# CELE_R05D11.9 (Sphingomyelin phosphodiesterase 4), Caenorhabditis elegans

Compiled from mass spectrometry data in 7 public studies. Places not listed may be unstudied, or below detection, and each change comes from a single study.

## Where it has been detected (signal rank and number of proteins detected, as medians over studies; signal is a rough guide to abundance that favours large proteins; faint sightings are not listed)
• whole animal: rank 2500 of 6000 (1 study)
• whole organism: rank 3100 of 5300 (1 study)
• young adult: rank 3300 of 5200 (2 studies, 3000 to 3600)

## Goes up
• day 6 vs day 0, wild type — insoluble protein aggregates from Caenorhabditis elegans — 1.7× (n=3)

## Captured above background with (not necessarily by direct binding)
• TurboID::NPP-14 pull-down vs TurboID::PIE-1 3'UTR control — TurboID proximity-labelling pull-downs from adult Caenorhabditis elegans — 2.6× (n=3)

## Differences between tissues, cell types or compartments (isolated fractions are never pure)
• gonad vs intestine, tissue pooled from five worms — Caenorhabditis elegans — 6.8× higher (n=4)